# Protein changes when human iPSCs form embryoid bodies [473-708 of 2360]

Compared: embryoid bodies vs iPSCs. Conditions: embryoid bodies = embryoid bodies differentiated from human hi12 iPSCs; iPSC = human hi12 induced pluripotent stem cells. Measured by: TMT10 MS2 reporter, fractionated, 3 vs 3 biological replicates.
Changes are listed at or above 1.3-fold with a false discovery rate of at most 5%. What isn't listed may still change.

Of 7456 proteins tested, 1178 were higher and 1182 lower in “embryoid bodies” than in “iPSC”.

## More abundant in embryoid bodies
H1-1, Histone H1.1; 2.2x, 3/3 agree
BBS2, BBSome complex member BBS2; 2.2x, 3/3 agree
SPARC, SPARC; 2.2x, 3/3 agree
GYPC, Glycophorin-C; 2.2x, 3/3 agree
RUNX2/RUNX3, Runt-related transcription factor 2; 2.2x, 3/3 agree
MCC, Colorectal mutant cancer protein; 2.2x, 3/3 agree
REEP6, Receptor expression-enhancing protein 6; 2.2x, 3/3 agree
ILDR2, Immunoglobulin-like domain-containing receptor 2; 2.2x, 3/3 agree
PRDM2, PR domain zinc finger protein 2; 2.2x, 3/3 agree
FOXK1, Forkhead box protein K1; 2.2x, 3/3 agree
SETD7, Histone-lysine N-methyltransferase SETD7; 2.2x, 3/3 agree
FAM171A1, Protein FAM171A1; 2.2x, 3/3 agree
CAP2, Adenylyl cyclase-associated protein 2; 2.2x, 3/3 agree
PRXL2A, Peroxiredoxin-like 2A; 2.2x, 3/3 agree
GAA, Lysosomal alpha-glucosidase; 2.2x, 3/3 agree
COL5A2, Collagen alpha-2(V) chain; 2.2x, 3/3 agree
ISYNA1, Inositol-3-phosphate synthase 1; 2.1x, 3/3 agree
PDCD4, Programmed cell death protein 4; 2.1x, 3/3 agree
CENPV, Centromere protein V; 2.1x, 3/3 agree
RFK, Riboflavin kinase; 2.1x, 3/3 agree
ZSCAN18, Zinc finger and SCAN domain-containing protein 18; 2.1x, 3/3 agree
ARHGEF19, Rho guanine nucleotide exchange factor 19; 2.1x, 3/3 agree
TAGLN2, Transgelin-2; 2.1x, 3/3 agree
NAT14, Probable N-acetyltransferase 14; 2.1x, 3/3 agree
HDAC6, Protein deacetylase HDAC6; 2.1x, 3/3 agree
CTDSPL2, CTD small phosphatase-like protein 2; 2.1x, 3/3 agree
GSTM3, Glutathione S-transferase Mu 3; 2.1x, 3/3 agree
TKFC, Triokinase/FMN cyclase; 2.1x, 3/3 agree
PHF2, Lysine-specific demethylase PHF2; 2.1x, 3/3 agree
RPRD1B, Regulation of nuclear pre-mRNA domain-containing protein 1B; 2.1x, 3/3 agree
SALL1, Sal-like protein 1; 2.1x, 3/3 agree
DPY19L1, Dpy-19 like C-mannosyltransferase 1; 2.1x, 3/3 agree
COMMD2, COMM domain-containing protein 2; 2.1x, 3/3 agree
PHF6, PHD finger protein 6; 2.1x, 3/3 agree
PTGR1, Prostaglandin reductase 1; 2.1x, 3/3 agree
PCDHGC3, Protocadherin gamma-C3; 2.1x, 3/3 agree
MRC2, C-type mannose receptor 2; 2.1x, 3/3 agree
ZNF219, Zinc finger protein 219; 2.1x, 3/3 agree
SH3BGRL2, SH3 domain-binding glutamic acid-rich-like protein 2; 2.1x, 3/3 agree
P2RX4, P2X purinoceptor 4; 2.1x, 3/3 agree
GAMT, Guanidinoacetate N-methyltransferase; 2.1x, 3/3 agree
AMOTL2, Angiomotin-like protein 2; 2.1x, 3/3 agree
LIAT1, Protein LIAT1; 2.1x, 3/3 agree
TP53BP1, TP53-binding protein 1; 2.1x, 3/3 agree
MACROH2A1, Core histone macro-H2A.1; 2.1x, 3/3 agree
CKB, Creatine kinase B-type; 2.1x, 3/3 agree
TLE3, Transducin-like enhancer protein 3; 2.1x, 3/3 agree
LCMT2, tRNA wybutosine-synthesizing protein 4; 2.1x, 3/3 agree
CERS1, Ceramide synthase 1; 2.1x, 3/3 agree
ARRB1, Beta-arrestin-1; 2.1x, 3/3 agree
AHNAK, Neuroblast differentiation-associated protein AHNAK; 2x, 3/3 agree
ATP2B1, Plasma membrane calcium-transporting ATPase 1; 2x, 3/3 agree
CDC42EP4, Cdc42 effector protein 4; 2x, 3/3 agree
MEGF6, Multiple epidermal growth factor-like domains protein 6; 2x, 3/3 agree
HOOK3, Protein Hook homolog 3; 2x, 3/3 agree
FYTTD1, UAP56-interacting factor; 2x, 3/3 agree
DOCK11, Dedicator of cytokinesis protein 11; 2x, 3/3 agree
RAB3IL1, Guanine nucleotide exchange factor for Rab-3A; 2x, 3/3 agree
H1-4, Histone H1.4; 2x, 3/3 agree
MSRB2, Methionine-R-sulfoxide reductase B2, mitochondrial; 2x, 3/3 agree
GPSM1, G-protein-signaling modulator 1; 2x, 3/3 agree
VIM, Vimentin; 2x, 3/3 agree
IGFBP3, Insulin-like growth factor-binding protein 3; 2x, 3/3 agree
GFRA1, GDNF family receptor alpha-1; 2x, 3/3 agree
CAPN2, Calpain-2 catalytic subunit; 2x, 3/3 agree
NEK9, Serine/threonine-protein kinase Nek9; 2x, 3/3 agree
FZD2, Frizzled-2; 2x, 3/3 agree
RCN1, Reticulocalbin-1; 2x, 3/3 agree
ZNF629, Zinc finger protein 629; 2x, 3/3 agree
KAZN, Kazrin; 2x, 3/3 agree
CBX5, Chromobox protein homolog 5; 2x, 3/3 agree
EML1, Echinoderm microtubule-associated protein-like 1; 2x, 3/3 agree
SERPINB9, Serpin B9; 2x, 3/3 agree
RBKS, Ribokinase; 2x, 3/3 agree
LHPP, Phospholysine phosphohistidine inorganic pyrophosphate phosphatase; 2x, 3/3 agree
SELENBP1, Methanethiol oxidase; 2x, 3/3 agree
H1-2, Histone H1.2; 2x, 3/3 agree
JAM3, Junctional adhesion molecule C; 2x, 3/3 agree
PIK3C2B, Phosphatidylinositol 4-phosphate 3-kinase C2 domain-containing subunit beta; 2x, 3/3 agree
MAP1B, Microtubule-associated protein 1B; 2x, 3/3 agree
NRP2, Neuropilin-2; 2x, 3/3 agree
DHX40, Probable ATP-dependent RNA helicase DHX40; 2x, 3/3 agree
SRGAP2/SRGAP2B, SLIT-ROBO Rho GTPase-activating protein 2; 2x, 3/3 agree
CHD7, Chromodomain-helicase-DNA-binding protein 7; 2x, 3/3 agree
SAMD1, Sterile alpha motif domain-containing protein 1; 1.9x, 3/3 agree
ATAD2, ATPase family AAA domain-containing protein 2; 1.9x, 3/3 agree
HTRA2, Serine protease HTRA2, mitochondrial; 1.9x, 3/3 agree
SYNE2, Nesprin-2; 1.9x, 3/3 agree
NES, Nestin; 1.9x, 3/3 agree
DMRTA1, Doublesex- and mab-3-related transcription factor A1; 1.9x, 3/3 agree
CDK8/CDK19, Cyclin-dependent kinase 8; 1.9x, 3/3 agree
GLCCI1, Glucocorticoid-induced transcript 1 protein; 1.9x, 3/3 agree
HOMER3, Homer protein homolog 3; 1.9x, 3/3 agree
RALB, Ras-related protein Ral-B; 1.9x, 3/3 agree
CST3, Cystatin-C; 1.9x, 3/3 agree
UHRF1, E3 ubiquitin-protein ligase UHRF1; 1.9x, 3/3 agree
SIDT2, SID1 transmembrane family member 2; 1.9x, 3/3 agree
CENPC, Centromere protein C; 1.9x, 3/3 agree
CRELD1, Protein disulfide isomerase CRELD1; 1.9x, 3/3 agree
TBPL1, TATA box-binding protein-like 1; 1.9x, 3/3 agree
GPCPD1, Glycerophosphocholine phosphodiesterase GPCPD1; 1.9x, 3/3 agree
PITPNM1, Membrane-associated phosphatidylinositol transfer protein 1; 1.9x, 3/3 agree
INPP4A, Inositol polyphosphate-4-phosphatase type I A; 1.9x, 3/3 agree
AKT3, RAC-gamma serine/threonine-protein kinase; 1.9x, 3/3 agree
ZNF428, Zinc finger protein 428; 1.9x, 3/3 agree
EFNB2, Ephrin-B2; 1.9x, 3/3 agree
GUSB, Beta-glucuronidase; 1.9x, 3/3 agree
EEF1AKMT1, EEF1A lysine methyltransferase 1; 1.9x, 3/3 agree
NIPSNAP3A/NIPSNAP3B, Protein NipSnap homolog 3A; 1.9x, 3/3 agree
PHPT1, 14 kDa phosphohistidine phosphatase; 1.9x, 3/3 agree
PARD3B, Partitioning defective 3 homolog B; 1.9x, 3/3 agree
SALL3, Sal-like protein 3; 1.9x, 3/3 agree
MEGF8, Multiple epidermal growth factor-like domains protein 8; 1.9x, 3/3 agree
COX6C, Cytochrome c oxidase subunit 6C; 1.9x, 3/3 agree
FIG4, Polyphosphoinositide phosphatase; 1.9x, 3/3 agree
LAMA1, Laminin subunit alpha-1; 1.9x, 3/3 agree
DYNC2I1, Cytoplasmic dynein 2 intermediate chain 1; 1.9x, 3/3 agree
TMEM231, Transmembrane protein 231; 1.9x, 3/3 agree

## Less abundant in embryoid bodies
SIX4, Homeobox protein SIX4; 2.1x, 3/3 agree
SCD, Stearoyl-CoA desaturase; 2.1x, 3/3 agree
RAB20, Ras-related protein Rab-20; 2.1x, 3/3 agree
SQLE, Squalene monooxygenase; 2.1x, 3/3 agree
GNPTAB, N-acetylglucosamine-1-phosphotransferase subunits alpha/beta; 2.1x, 3/3 agree
IGSF1, Immunoglobulin superfamily member 1; 2.1x, 3/3 agree
CYCS, Cytochrome c; 2.1x, 3/3 agree
LAMC1, Laminin subunit gamma-1; 2.1x, 3/3 agree
SORL1, Sortilin-related receptor; 2.1x, 3/3 agree
SLC44A1, Choline transporter-like protein 1; 2x, 3/3 agree
IFI30, Gamma-interferon-inducible lysosomal thiol reductase; 2x, 3/3 agree
TAP2, Antigen peptide transporter 2; 2x, 3/3 agree
LRRC8E, Volume-regulated anion channel subunit LRRC8E; 2x, 3/3 agree
LRRFIP1, Leucine-rich repeat flightless-interacting protein 1; 2x, 3/3 agree
CLUH, Clustered mitochondria protein homolog; 2x, 3/3 agree
MB21D2, Nucleotidyltransferase MB21D2; 2x, 3/3 agree
TCEAL2, Transcription elongation factor A protein-like 2; 2x, 3/3 agree
NIBAN1, Protein Niban 1; 2x, 3/3 agree
RBPMS, RNA-binding protein with multiple splicing; 2x, 3/3 agree
ACBD6, Acyl-CoA-binding domain-containing protein 6; 2x, 3/3 agree
PLEKHF1, Pleckstrin homology domain-containing family F member 1; 2x, 3/3 agree
HMGCS1, Hydroxymethylglutaryl-CoA synthase, cytoplasmic; 2x, 3/3 agree
STEAP3, Metalloreductase STEAP3; 2x, 3/3 agree
ALDOC, Fructose-bisphosphate aldolase C; 2x, 3/3 agree
TYW5, tRNA wybutosine-synthesizing protein 5; 2x, 3/3 agree
RAB3A, Ras-related protein Rab-3A; 2x, 3/3 agree
PARVB, Beta-parvin; 2x, 3/3 agree
ERBB2, Receptor tyrosine-protein kinase erbB-2; 2x, 3/3 agree
FBXO2, F-box only protein 2; 2x, 3/3 agree
FDFT1, Squalene synthase; 2x, 3/3 agree
TXLNG, Gamma-taxilin; 2x, 3/3 agree
MARCHF7, E3 ubiquitin-protein ligase MARCHF7; 2x, 3/3 agree
MYO1E, Unconventional myosin-Ie; 2x, 3/3 agree
PGM2L1, Glucose 1,6-bisphosphate synthase; 2x, 3/3 agree
EPHB4, Ephrin type-B receptor 4; 2x, 3/3 agree
CYP51A1, Lanosterol 14-alpha demethylase; 2x, 3/3 agree
CRYM, Ketimine reductase mu-crystallin; 2x, 3/3 agree
SLC3A2, Amino acid transporter heavy chain SLC3A2; 2x, 3/3 agree
UQCR10, Cytochrome b-c1 complex subunit 9; 2x, 3/3 agree
LRRN1, Leucine-rich repeat neuronal protein 1; 2x, 3/3 agree
TIMM8A, Mitochondrial import inner membrane translocase subunit Tim8 A; 2x, 3/3 agree
DZIP3, E3 ubiquitin-protein ligase DZIP3; 2x, 3/3 agree
ABCB8, Mitochondrial potassium channel ATP-binding subunit; 2x, 3/3 agree
HOOK2, Protein Hook homolog 2; 2x, 3/3 agree
ARHGEF16, Rho guanine nucleotide exchange factor 16; 2x, 3/3 agree
PLK1, Serine/threonine-protein kinase PLK1; 2x, 3/3 agree
ST6GAL1, Beta-galactoside alpha-2,6-sialyltransferase 1; 2x, 3/3 agree
UQCRH, Cytochrome b-c1 complex subunit 6, mitochondrial; 1.9x, 3/3 agree
COX20, Cytochrome c oxidase assembly protein COX20, mitochondrial; 1.9x, 3/3 agree
ZFAND5, AN1-type zinc finger protein 5; 1.9x, 3/3 agree
KEAP1, Kelch-like ECH-associated protein 1; 1.9x, 3/3 agree
METTL8, tRNA N(3)-cytidine methyltransferase METTL8, mitochondrial; 1.9x, 3/3 agree
ELOVL5, Very long chain fatty acid elongase 5; 1.9x, 3/3 agree
SNURF, SNRPN upstream reading frame protein; 1.9x, 3/3 agree
PDCD2L, Programmed cell death protein 2-like; 1.9x, 3/3 agree
RIOX2, Ribosomal oxygenase 2; 1.9x, 3/3 agree
ACACA, Acetyl-CoA carboxylase 1; 1.9x, 3/3 agree
AGRN, Agrin; 1.9x, 3/3 agree
AZGP1, Zinc-alpha-2-glycoprotein; 1.9x, 3/3 agree
TARS1, Threonine--tRNA ligase 1, cytoplasmic; 1.9x, 3/3 agree
EEF2K, Eukaryotic elongation factor 2 kinase; 1.9x, 3/3 agree
NME3, Nucleoside diphosphate kinase 3; 1.9x, 3/3 agree
RFWD3, E3 ubiquitin-protein ligase RFWD3; 1.9x, 3/3 agree
RASGRP2, RAS guanyl-releasing protein 2; 1.9x, 3/3 agree
CD46, Membrane cofactor protein; 1.9x, 3/3 agree
ZNF589, Zinc finger protein 589; 1.9x, 3/3 agree
SREBF1, Sterol regulatory element-binding protein 1; 1.9x, 3/3 agree
PTPRZ1, Receptor-type tyrosine-protein phosphatase zeta; 1.9x, 3/3 agree
LLGL2, LLGL scribble cell polarity complex component 2; 1.9x, 3/3 agree
EHHADH, Peroxisomal bifunctional enzyme; 1.9x, 3/3 agree
RABGAP1L, Rab GTPase-activating protein 1-like, isoform 10; 1.9x, 3/3 agree
ACOT11, Acyl-coenzyme A thioesterase 11; 1.9x, 3/3 agree
QSOX1, Sulfhydryl oxidase 1; 1.9x, 3/3 agree
IFRD2, Interferon-related developmental regulator 2; 1.9x, 3/3 agree
MRM1, rRNA methyltransferase 1, mitochondrial; 1.9x, 3/3 agree
SLC39A10, Zinc transporter ZIP10; 1.9x, 3/3 agree
CD2AP, CD2-associated protein; 1.9x, 3/3 agree
JMJD1C, Probable JmjC domain-containing histone demethylation protein 2C; 1.9x, 3/3 agree
RHOF, Rho-related GTP-binding protein RhoF; 1.9x, 3/3 agree
MRPL42, Large ribosomal subunit protein mL42; 1.9x, 3/3 agree
RAB11FIP4, Rab11 family-interacting protein 4; 1.9x, 3/3 agree
AKR1C3, Aldo-keto reductase family 1 member C3; 1.9x, 3/3 agree
SLC43A3, Equilibrative nucleobase transporter 1; 1.9x, 3/3 agree
ZC3HAV1, Zinc finger CCCH-type containing, antiviral 1; 1.9x, 3/3 agree
MCUB, Calcium uniporter regulatory subunit MCUb, mitochondrial; 1.9x, 3/3 agree
MLF1, Myeloid leukemia factor 1; 1.9x, 3/3 agree
KLHL7, Kelch-like protein 7; 1.9x, 3/3 agree
DCBLD1, Discoidin, CUB and LCCL domain-containing protein 1; 1.9x, 3/3 agree
REXO2, Oligoribonuclease, mitochondrial; 1.9x, 3/3 agree
AAMP, Angio-associated migratory cell protein; 1.9x, 3/3 agree
FAM177A1, Protein FAM177A1; 1.9x, 3/3 agree
FRAS1, Extracellular matrix organizing protein FRAS1; 1.9x, 3/3 agree
YBX1, Y-box-binding protein 1; 1.9x, 3/3 agree
RBPMS2, RNA-binding protein with multiple splicing 2; 1.9x, 3/3 agree
PRUNE2, Protein prune homolog 2; 1.9x, 3/3 agree
THY1, Thy-1 membrane glycoprotein; 1.9x, 3/3 agree
TINAGL1, Tubulointerstitial nephritis antigen-like; 1.9x, 3/3 agree
APOE, Apolipoprotein E; 1.9x, 3/3 agree
CDC37L1, Hsp90 co-chaperone Cdc37-like 1; 1.9x, 3/3 agree
NIP7, 60S ribosome subunit biogenesis protein NIP7 homolog; 1.9x, 3/3 agree
PODXL, Podocalyxin; 1.9x, 3/3 agree
CARNMT1, Carnosine N-methyltransferase; 1.9x, 3/3 agree
PARP9, Protein mono-ADP-ribosyltransferase PARP9; 1.8x, 3/3 agree
NOA1, Nitric oxide-associated protein 1; 1.8x, 3/3 agree
COL17A1, Collagen alpha-1(XVII) chain; 1.8x, 3/3 agree
UNC5B, Netrin receptor UNC5B; 1.8x, 3/3 agree
JPH1, Junctophilin-1; 1.8x, 3/3 agree
PTER, N-acetyltaurine hydrolase; 1.8x, 3/3 agree
MDN1, Midasin; 1.8x, 3/3 agree
HELZ, Probable helicase with zinc finger domain; 1.8x, 3/3 agree
GRAMD1A, Protein Aster-A; 1.8x, 3/3 agree
ITSN2, Intersectin-2; 1.8x, 3/3 agree
GALNT7, N-acetylgalactosaminyltransferase 7; 1.8x, 3/3 agree
ATCAY, Caytaxin; 1.8x, 3/3 agree
WDR44, WD repeat-containing protein 44; 1.8x, 3/3 agree
CDC20, Cell division cycle protein 20 homolog; 1.8x, 3/3 agree
EIF4E3, Eukaryotic translation initiation factor 4E type 3; 1.8x, 3/3 agree
SLC1A5, Neutral amino acid transporter B(0); 1.8x, 3/3 agree